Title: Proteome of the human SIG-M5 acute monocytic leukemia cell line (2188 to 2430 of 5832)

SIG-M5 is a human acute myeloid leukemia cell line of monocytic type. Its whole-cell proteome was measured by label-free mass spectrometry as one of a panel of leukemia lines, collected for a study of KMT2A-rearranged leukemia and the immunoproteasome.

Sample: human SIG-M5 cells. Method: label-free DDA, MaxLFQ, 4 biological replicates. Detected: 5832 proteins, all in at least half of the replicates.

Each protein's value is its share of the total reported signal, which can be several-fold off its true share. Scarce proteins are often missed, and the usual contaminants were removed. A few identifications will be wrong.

2188. Multifunctional methyltransferase subunit TRM112-like protein (TRMT112) | 56 ppm
2189. Pogo transposable element with ZNF domain (POGZ) | 56 ppm
2190. NADH dehydrogenase [ubiquinone] iron-sulfur protein 8, mitochondrial (NDUFS8) | 56 ppm
2191. ATP-binding cassette sub-family F member 3 (ABCF3) | 56 ppm
2192. Ribosomal RNA-processing protein 7 homolog A (RRP7A) | 56 ppm
2193. Peroxisomal acyl-coenzyme A oxidase 1 (ACOX1) | 56 ppm
2194. Guanine nucleotide-exchange factor SEC12 (PREB) | 56 ppm
2195. Calcium uniporter protein, mitochondrial (MCU) | 56 ppm
2196. DNA-directed RNA polymerase II subunit RPB3 (POLR2C) | 56 ppm
2197. Saccharopine dehydrogenase-like oxidoreductase (SCCPDH) | 56 ppm
2198. DNA polymerase alpha catalytic subunit (POLA1) | 56 ppm
2199. Probable ATP-dependent RNA helicase DHX37 (DHX37) | 56 ppm
2200. Mannose-1-phosphate guanylyltransferase regulatory subunit alpha (GMPPA) | 56 ppm
2201. Telomeric repeat-binding factor 2-interacting protein 1 (TERF2IP) | 56 ppm
2202. Pachytene checkpoint protein 2 homolog (TRIP13) | 56 ppm
2203. Microtubule-associated protein 1S (MAP1S) | 56 ppm
2204. Double-stranded RNA-binding protein Staufen homolog 1 (STAU1) | 55 ppm
2205. General transcription factor 3C polypeptide 4 (GTF3C4) | 55 ppm
2206. ATPase family gene 2 protein homolog A (AFG2A) | 55 ppm
2207. ATP-dependent RNA helicase DHX29 (DHX29) | 55 ppm
2208. RNA-binding protein 12B (RBM12B) | 55 ppm
2209. Oligoribonuclease, mitochondrial (REXO2) | 55 ppm
2210. FAD synthase (FLAD1) | 55 ppm
2211. COP9 signalosome complex subunit 6 (COPS6) | 55 ppm
2212. Alanine--tRNA ligase, mitochondrial (AARS2) | 55 ppm
2213. PRA1 family protein 3 (ARL6IP5) | 55 ppm
2214. Peptidyl-prolyl cis-trans isomerase NIMA-interacting 4 (PIN4) | 55 ppm
2215. Steroid receptor RNA activator 1 (SRA1) | 55 ppm
2216. MAP7 domain-containing protein 1 (MAP7D1) | 55 ppm
2217. Large ribosomal subunit protein mL44 (MRPL44) | 55 ppm
2218. Nucleosome-remodeling factor subunit BPTF (BPTF) | 55 ppm
2219. 2-iminobutanoate/2-iminopropanoate deaminase (RIDA) | 55 ppm
2220. Transcriptional repressor CTCF (CTCF) | 55 ppm
2221. Mitochondrial import inner membrane translocase subunit Tim9 (TIMM9) | 55 ppm
2222. Beta-1-syntrophin (SNTB1) | 55 ppm
2223. Cytochrome c oxidase subunit 7A2, mitochondrial (COX7A2) | 55 ppm
2224. N(6)-adenosine-methyltransferase catalytic subunit METTL3 (METTL3) | 55 ppm
2225. Dolichyl-diphosphooligosaccharide--protein glycosyltransferase subunit MAGT1 (MAGT1) | 55 ppm
2226. Eukaryotic translation initiation factor 2D (EIF2D) | 55 ppm
2227. Xaa-Arg dipeptidase (PM20D2) | 55 ppm
2228. Serine/threonine-protein phosphatase 1 regulatory subunit 10 (PPP1R10) | 55 ppm
2229. Eukaryotic translation elongation factor 1 epsilon-1 (EEF1E1) | 54 ppm
2230. Coatomer subunit zeta-1 (COPZ1) | 54 ppm
2231. Mannose-1-phosphate guanylyltransferase catalytic subunit beta (GMPPB) | 54 ppm
2232. Protein phosphatase inhibitor 2 (PPP1R2/PPP1R2B) | 54 ppm
2233. Integrator complex subunit 1 (INTS1) | 54 ppm
2234. GEM-interacting protein (GMIP) | 54 ppm
2235. DNA primase small subunit (PRIM1) | 54 ppm
2236. Double-strand-break repair protein rad21 homolog (RAD21) | 54 ppm
2237. Double-stranded RNA-binding protein Staufen homolog 2 (STAU2) | 54 ppm
2238. Anaphase-promoting complex subunit 1 (ANAPC1) | 54 ppm
2239. Trans-Golgi network integral membrane protein 2 (TGOLN2) | 54 ppm
2240. Disco-interacting protein 2 homolog B (DIP2B) | 54 ppm
2241. Peptidyl-prolyl cis-trans isomerase-like 1 (PPIL1) | 54 ppm
2242. Protein ZNRD2 (ZNRD2) | 54 ppm
2243. Probable bifunctional dTTP/UTP pyrophosphatase/methyltransferase protein (ASMTL) | 54 ppm
2244. Exosome complex component RRP43 (EXOSC8) | 54 ppm
2245. Ubiquitin carboxyl-terminal hydrolase 19 (USP19) | 54 ppm
2246. Ubiquitin recognition factor in ER-associated degradation protein 1 (UFD1) | 54 ppm
2247. Ubiquitin-conjugating enzyme E2 T (UBE2T) | 54 ppm
2248. Protein 4.1 (EPB41) | 54 ppm
2249. Microfibrillar-associated protein 1 (MFAP1) | 54 ppm
2250. Sarcoplasmic/endoplasmic reticulum calcium ATPase 3 (ATP2A3) | 54 ppm
2251. Destrin (DSTN) | 54 ppm
2252. Dimethyladenosine transferase 2, mitochondrial (TFB2M) | 54 ppm
2253. Diacylglycerol kinase alpha (DGKA) | 54 ppm
2254. Telomere length regulation protein TEL2 homolog (TELO2) | 53 ppm
2255. Nucleoporin Nup37 (NUP37) | 53 ppm
2256. NAD kinase 2, mitochondrial (NADK2) | 53 ppm
2257. Putative E3 ubiquitin-protein ligase UBR7 (UBR7) | 53 ppm
2258. Choline-phosphate cytidylyltransferase A (PCYT1A) | 53 ppm
2259. Electrogenic aspartate/glutamate antiporter SLC25A13, mitochondrial (SLC25A13) | 53 ppm
2260. WD repeat-containing protein 5 (WDR5) | 53 ppm
2261. Translation initiation factor eIF2B subunit epsilon (EIF2B5) | 53 ppm
2262. Coiled-coil domain-containing protein 25 (CCDC25) | 53 ppm
2263. CDKN2A-interacting protein (CDKN2AIP) | 53 ppm
2264. Cytochrome b-245 light chain (CYBA) | 53 ppm
2265. Polynucleotide 5'-hydroxyl-kinase NOL9 (NOL9) | 53 ppm
2266. Glutathione S-transferase LANCL1 (LANCL1) | 53 ppm
2267. Nuclear valosin-containing protein-like (NVL) | 53 ppm
2268. Phosphatidylserine synthase 1 (PTDSS1) | 53 ppm
2269. CCR4-NOT transcription complex subunit 9 (CNOT9) | 53 ppm
2270. Mitochondrial import inner membrane translocase subunit Tim10 (TIMM10) | 53 ppm
2271. Mitochondrial import inner membrane translocase subunit Tim8 A (TIMM8A) | 53 ppm
2272. Ribosome biogenesis protein NSA2 homolog (NSA2) | 53 ppm
2273. Transmembrane emp24 domain-containing protein 3 (TMED3) | 53 ppm
2274. U6 snRNA-associated Sm-like protein LSm3 (LSM3) | 53 ppm
2275. G-patch domain and KOW motifs-containing protein (GPKOW) | 53 ppm
2276. TATA-binding protein-associated factor 172 (BTAF1) | 53 ppm
2277. Hepatocyte growth factor-regulated tyrosine kinase substrate (HGS) | 53 ppm
2278. COMM domain-containing protein 9 (COMMD9) | 53 ppm
2279. Metastasis-associated protein MTA1 (MTA1) | 53 ppm
2280. Electrogenic aspartate/glutamate antiporter SLC25A12, mitochondrial (SLC25A12) | 53 ppm
2281. RNA polymerase II subunit A C-terminal domain phosphatase (CTDP1) | 52 ppm
2282. Arf-GAP domain and FG repeat-containing protein 1 (AGFG1) | 52 ppm
2283. DIS3-like exonuclease 2 (DIS3L2) | 52 ppm
2284. Serine/threonine-protein phosphatase 6 catalytic subunit (PPP6C) | 52 ppm
2285. 4-hydroxyphenylpyruvate dioxygenase-like protein (HPDL) | 52 ppm
2286. Protein transport protein Sec23A (SEC23A) | 52 ppm
2287. Transducin beta-like protein 2 (TBL2) | 52 ppm
2288. Endophilin-B1 (SH3GLB1) | 52 ppm
2289. Tyrosine-protein phosphatase non-receptor type 12 (PTPN12) | 52 ppm
2290. Cytochrome c oxidase assembly factor 6 homolog (COA6) | 52 ppm
2291. Transmembrane emp24 domain-containing protein 5 (TMED5) | 52 ppm
2292. Large ribosomal subunit protein uL29m (MRPL47) | 52 ppm
2293. Gamma-soluble NSF attachment protein (NAPG) | 52 ppm
2294. Splicing factor, suppressor of white-apricot homolog (SFSWAP) | 52 ppm
2295. Transmembrane protein 33 (TMEM33) | 52 ppm
2296. Integrator complex subunit 13 (INTS13) | 52 ppm
2297. Differentially expressed in FDCP 6 homolog (DEF6) | 52 ppm
2298. U6 snRNA-associated Sm-like protein LSm7 (LSM7) | 52 ppm
2299. Retinoid-inducible serine carboxypeptidase (SCPEP1) | 52 ppm
2300. WD repeat- and FYVE domain-containing protein 4 (WDFY4) | 52 ppm
2301. NADH dehydrogenase [ubiquinone] iron-sulfur protein 4, mitochondrial (NDUFS4) | 51 ppm
2302. Kinesin-like protein KIFC1 (KIFC1) | 51 ppm
2303. Pre-mRNA-splicing factor ISY1 homolog (ISY1) | 51 ppm
2304. DNA-directed RNA polymerases I and III subunit RPAC1 (POLR1C) | 51 ppm
2305. EKC/KEOPS complex subunit TP53RK (TP53RK) | 51 ppm
2306. Thioredoxin domain-containing protein 9 (TXNDC9) | 51 ppm
2307. Large ribosomal subunit protein uL11m (MRPL11) | 51 ppm
2308. Small ribosomal subunit protein mS35 (MRPS35) | 51 ppm
2309. U3 small nucleolar ribonucleoprotein protein IMP4 (IMP4) | 51 ppm
2310. Brefeldin A-inhibited guanine nucleotide-exchange protein 2 (ARFGEF2) | 51 ppm
2311. tRNA (uracil-5-)-methyltransferase homolog A (TRMT2A) | 51 ppm
2312. Leucine--tRNA ligase, mitochondrial (LARS2) | 51 ppm
2313. Cytoplasmic aconitate hydratase (ACO1) | 51 ppm
2314. Translation initiation factor eIF2 assembly protein (CDC123) | 51 ppm
2315. UDP-N-acetylhexosamine pyrophosphorylase (UAP1) | 51 ppm
2316. Methyl-CpG-binding domain protein 3 (MBD3) | 51 ppm
2317. ATP-dependent RNA helicase DHX8 (DHX8) | 51 ppm
2318. Coiled-coil domain-containing protein 86 (CCDC86) | 51 ppm
2319. Hsp70-binding protein 1 (HSPBP1) | 51 ppm
2320. Ceramide transfer protein (CERT1) | 51 ppm
2321. Cytochrome b-c1 complex subunit 9 (UQCR10) | 51 ppm
2322. Forkhead box protein K1 (FOXK1) | 51 ppm
2323. Partner of Y14 and mago (PYM1) | 51 ppm
2324. Epoxide hydrolase 1 (EPHX1) | 51 ppm
2325. 60S ribosome subunit biogenesis protein NIP7 homolog (NIP7) | 51 ppm
2326. NADH dehydrogenase [ubiquinone] 1 subunit C2 (NDUFC2/NDUFC2-KCTD14) | 51 ppm
2327. Large ribosomal subunit protein bL17m (MRPL17) | 51 ppm
2328. tRNA-dihydrouridine(47) synthase [NAD(P)(+)]-like (DUS3L) | 50 ppm
2329. NADH dehydrogenase [ubiquinone] 1 alpha subcomplex subunit 2 (NDUFA2) | 50 ppm
2330. ARF GTPase-activating protein GIT1 (GIT1) | 50 ppm
2331. Small ribosomal subunit protein mS34 (MRPS34) | 50 ppm
2332. Thioredoxin-related transmembrane protein 2 (TMX2) | 50 ppm
2333. Small ribosomal subunit protein mS26 (MRPS26) | 50 ppm
2334. Casein kinase I isoform alpha (CSNK1A1/CSNK1A1L) | 50 ppm
2335. Neuroplastin (NPTN) | 50 ppm
2336. Scavenger receptor class B member 1 (SCARB1) | 50 ppm
2337. PHD finger protein 3 (PHF3) | 50 ppm
2338. Protein phosphatase 1A (PPM1A) | 50 ppm
2339. Proteasome maturation protein (POMP) | 50 ppm
2340. Small ribosomal subunit protein bS16m (MRPS16) | 50 ppm
2341. Ribonuclease H2 subunit C (RNASEH2C) | 50 ppm
2342. Peptidyl-prolyl cis-trans isomerase E (PPIE) | 50 ppm
2343. Beta-actin-like protein 2 (ACTBL2) | 50 ppm, detected in 2 of 4
2344. Translocon-associated protein subunit gamma (SSR3) | 50 ppm
2345. Zinc finger CCCH-type antiviral protein 1-like (ZC3HAV1L) | 50 ppm
2346. Nitric oxide synthase-interacting protein (NOSIP) | 50 ppm
2347. DDB1- and CUL4-associated factor 1 (DCAF1) | 50 ppm
2348. General transcription factor 3C polypeptide 5 (GTF3C5) | 50 ppm
2349. Cystathionine beta-synthase (CBS) | 50 ppm
2350. ATP-dependent RNA helicase SUPV3L1, mitochondrial (SUPV3L1) | 50 ppm
2351. Phosphoinositide 3-kinase regulatory subunit 4 (PIK3R4) | 50 ppm
2352. Rho guanine nucleotide exchange factor 7 (ARHGEF7) | 50 ppm
2353. Calpastatin (CAST) | 50 ppm
2354. Mitochondrial antiviral-signaling protein (MAVS) | 50 ppm
2355. Dynein light chain roadblock-type 1 (DYNLRB1) | 50 ppm
2356. Cytokine-like nuclear factor N-PAC (GLYR1) | 50 ppm
2357. Lysophosphatidylcholine acyltransferase 1 (LPCAT1) | 50 ppm
2358. Amyloid beta precursor like protein 2 (APLP2) | 50 ppm
2359. Phosphomannomutase 2 (PMM2) | 49 ppm
2360. Ganglioside GM2 activator (GM2A) | 49 ppm
2361. Dihydroxyacetone phosphate acyltransferase (GNPAT) | 49 ppm
2362. Small ribosomal subunit protein mS40 (MRPS18B) | 49 ppm
2363. Cyclic AMP-dependent transcription factor ATF-1 (ATF1) | 49 ppm
2364. Peptidylprolyl isomerase domain and WD repeat-containing protein 1 (PPWD1) | 49 ppm
2365. Ran-binding protein 3 (RANBP3) | 49 ppm
2366. Arf-GAP with coiled-coil, ANK repeat and PH domain-containing protein 2 (ACAP2) | 49 ppm
2367. Very-long-chain (3R)-3-hydroxyacyl-CoA dehydratase 3 (HACD3) | 49 ppm
2368. Melanoma-associated antigen D2 (MAGED2) | 49 ppm
2369. Negative elongation factor B (NELFB) | 49 ppm
2370. Guanine nucleotide-binding protein-like 3-like protein (GNL3L) | 49 ppm
2371. S-adenosylhomocysteine hydrolase-like protein 1 (AHCYL1) | 49 ppm
2372. Exosome complex component RRP45 (EXOSC9) | 49 ppm
2373. Mitochondrial thiamine pyrophosphate carrier (SLC25A19) | 49 ppm
2374. Delta(24)-sterol reductase (DHCR24) | 49 ppm
2375. Rho GTPase-activating protein 30 (ARHGAP30) | 49 ppm
2376. Gamma-aminobutyric acid receptor-associated protein (GABARAP) | 49 ppm
2377. MICOS complex subunit MIC13 (MICOS13) | 49 ppm
2378. Transcription initiation factor IIB (GTF2B) | 49 ppm
2379. N-alpha-acetyltransferase 25, NatB auxiliary subunit (NAA25) | 49 ppm
2380. 55 kDa erythrocyte membrane protein (MPP1) | 49 ppm
2381. Msx2-interacting protein (SPEN) | 49 ppm
2382. Negative elongation factor A (NELFA) | 49 ppm
2383. Serine/threonine-protein phosphatase 2A 56 kDa regulatory subunit delta isoform (PPP2R5D) | 49 ppm
2384. Synaptobrevin homolog YKT6 (YKT6) | 49 ppm
2385. Tubulin alpha-4A chain (TUBA4A) | 49 ppm
2386. Ribonuclease P protein subunit p30 (RPP30) | 49 ppm
2387. Protein IWS1 homolog (IWS1) | 49 ppm
2388. Abl interactor 1 (ABI1) | 49 ppm
2389. Transcriptional repressor p66-beta (GATAD2B) | 49 ppm
2390. Probable helicase senataxin (SETX) | 49 ppm
2391. Serine/threonine-protein kinase N1 (PKN1) | 49 ppm
2392. SWI/SNF-related matrix-associated actin-dependent regulator of chromatin subfamily B member 1 (SMARCB1) | 48 ppm
2393. Inhibitor of nuclear factor kappa-B kinase subunit beta (IKBKB) | 48 ppm
2394. Perilipin-2 (PLIN2) | 48 ppm
2395. Putative phospholipase B-like 2 (PLBD2) | 48 ppm
2396. Tumor susceptibility gene 101 protein (TSG101) | 48 ppm
2397. Glycogenin-1 (GYG1) | 48 ppm
2398. Mortality factor 4-like protein 1 (MORF4L1) | 48 ppm
2399. Lymphokine-activated killer T-cell-originated protein kinase (PBK) | 48 ppm
2400. Ras-related protein Rab-44 (RAB44) | 48 ppm
2401. BRISC complex subunit Abraxas 2 (ABRAXAS2) | 48 ppm
2402. 2-oxoisovalerate dehydrogenase subunit alpha, mitochondrial (BCKDHA) | 48 ppm
2403. Asparagine synthetase [glutamine-hydrolyzing] (ASNS) | 48 ppm
2404. NIF3-like protein 1 (NIF3L1) | 48 ppm
2405. RELA protein (RELA) | 48 ppm
2406. Large ribosomal subunit protein mL50 (MRPL50) | 48 ppm
2407. 1-acyl-sn-glycerol-3-phosphate acyltransferase epsilon (AGPAT5) | 48 ppm
2408. AP-3 complex subunit mu-1 (AP3M1) | 48 ppm
2409. Sideroflexin-3 (SFXN3) | 48 ppm
2410. Calcineurin subunit B type 1 (PPP3R1) | 48 ppm
2411. U3 small nucleolar RNA-associated protein NOL7 (NOL7) | 48 ppm
2412. ATP-binding cassette sub-family D member 3 (ABCD3) | 48 ppm
2413. Zinc finger protein 512 (ZNF512) | 48 ppm
2414. Elongator complex protein 3 (ELP3) | 48 ppm
2415. THUMP domain-containing protein 1 (THUMPD1) | 48 ppm
2416. Epidermal growth factor receptor substrate 15 (EPS15) | 48 ppm
2417. Kinetochore protein Spc24 (SPC24) | 47 ppm
2418. Bridging integrator 2 (BIN2) | 47 ppm
2419. Coilin (COIL) | 47 ppm
2420. Apolipoprotein B receptor (APOBR) | 47 ppm
2421. WASH complex subunit 4 (WASHC4) | 47 ppm
2422. Zinc finger CCCH domain-containing protein 7A (ZC3H7A) | 47 ppm
2423. Syntaxin-binding protein 3 (STXBP3) | 47 ppm
2424. Ribosomal protein eL22-like (RPL22L1) | 47 ppm
2425. Selenocysteine-specific elongation factor (EEFSEC) | 47 ppm
2426. Pre-mRNA-splicing factor 38B (PRPF38B) | 47 ppm
2427. DNA repair protein XRCC1 (XRCC1) | 47 ppm
2428. NADH dehydrogenase [ubiquinone] 1 beta subcomplex subunit 7 (NDUFB7) | 47 ppm
2429. Allograft inflammatory factor 1 (AIF1) | 47 ppm
2430. TRAF3-interacting JNK-activating modulator (TRAF3IP3) | 47 ppm